# FAM83E (Protein FAM83E), Homo sapiens [Q2M2I3]

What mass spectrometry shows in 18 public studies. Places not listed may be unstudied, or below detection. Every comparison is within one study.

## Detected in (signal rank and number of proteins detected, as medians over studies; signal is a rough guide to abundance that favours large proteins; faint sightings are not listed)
- exocrine pancreas parenchyma — #1100 of 5900 (1 study)
- pancreatic stroma — #1600 of 5300 (1 study)
- intestine — #1600 of 2600 (1 study)
- jejunal enterocytes — #2600 of 6200 (1 study)
- jejunal mucosa — #3100 of 6400 (1 study)
- pancreas — #3400 of 6200 (1 study)
- colon goblet cells — #3600 of 6800 (1 study)
- transplanted colon organoids — #4000 of 6700 (1 study)
- intestinal organoid monolayers (Homo sapiens with microbial community) — #4000 of 6300 (1 study)
- colon organoids — #4500 of 6800 (1 study)
- patient-derived tumoroids — #4600 of 6600 (1 study)
- SW1463 cells — #5200 of 8600 (1 study)
- colorectal tumor — #6500 of 10000 (1 study)

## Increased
- differentiated epithelial cells of human colon organoids grown in vitro vs stem cells of human colon organoids grown in vitro | differentiated cells vs stem cells | 1.5-fold (n=3)
- human KOLF2.1J iPSCs differentiated into neurons in culture | day 7 of neuronal differentiation vs undifferentiated iPSCs | 5.7-fold (n=5)
- human KOLF2.1J iPSCs differentiated into neurons in culture | day 10 of neuronal differentiation vs undifferentiated iPSCs | 4.6-fold (n=5)
- human KOLF2.1J iPSCs differentiated into neurons in culture | day 14 of neuronal differentiation vs undifferentiated iPSCs | 2.1-fold (n=5)
- human KOLF2.1J iPSCs differentiated into neurons in culture | day 28 of neuronal differentiation vs undifferentiated iPSCs | 4.2-fold (n=5)
- human jejunal enteroids derived from adult stem cells | basal-out suspension culture vs Matrigel culture, both in differentiation medium for 6 days | 7.7-fold (n=4)
- human jejunal enteroids derived from adult stem cells | apical-out suspension culture vs Matrigel culture, both in differentiation medium for 6 days | 3.3-fold (n=4)
- laser-microdissected cells from formalin-fixed prostate tissue of a patient with signet ring cell carcinoma | signet ring carcinoma cells vs non-cancerous epithelial cells | quantified only in signet ring cells (n=3)
- human SW1222 colorectal cancer cells | hypoxia vs normoxia, both at pH 6.4 | 2-fold (n=3)
- human SW1222 colorectal cancer cells | acidic pH 6.4 vs pH 7.4, both in hypoxia | 2.4-fold (n=3)

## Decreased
- colorectal carcinoma tissue vs colorectal adenoma tissue | colorectal cancer vs adenoma | 1.9-fold (n=30)
- microdissected parenchymal regions of pancreas from pancreatic ductal adenocarcinoma patients | neoplastic parenchyma vs histologically healthy acinar parenchyma | 5.1-fold (n=9)
- laser-microdissected epithelial cells from human fallopian tube lesions and high-grade serous carcinoma | STIL vs FOXJ1-negative epithelium | 2.3-fold (n=8)
- early-stage non-small cell lung cancer tumours | squamous cell carcinoma vs adenocarcinoma | 1.6-fold (n=32)
- early-stage non-small cell lung cancer tumours | large cell carcinoma vs adenocarcinoma | 1.6-fold (n=22)
- early-stage non-small cell lung cancer tumours | large cell neuroendocrine carcinoma vs adenocarcinoma | 1.7-fold (n=10)

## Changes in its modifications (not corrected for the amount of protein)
- S324 phosphorylation (Q2M2I3): human OE19 oesophageal adenocarcinoma cells | lapatinib (24 h) vs DMSO | 1.8-fold higher (n=3)
- S324 phosphorylation (Q2M2I3): human SW837 colorectal cancer cells | MRTX1257 (72 h) vs DMSO | 1.5-fold higher (n=4)
- S351 phosphorylation (Q2M2I3): human OE19 oesophageal adenocarcinoma cells | lapatinib (24 h) vs DMSO | 2-fold higher (n=3)
- S384 phosphorylation (Q2M2I3): orthotopic xenograft tumours of human HPAF-II pancreatic cancer cells in NSG mice | ETC-159 (56 h) vs vehicle | 2.4-fold higher (n=5)
- S386 phosphorylation (Q2M2I3): orthotopic xenograft tumours of human HPAF-II pancreatic cancer cells in NSG mice | ETC-159 (56 h) vs vehicle | 2.1-fold higher (n=5)
- S387 phosphorylation (Q2M2I3): orthotopic xenograft tumours of human HPAF-II pancreatic cancer cells in NSG mice | ETC-159 (56 h) vs vehicle | 2.4-fold higher (n=5)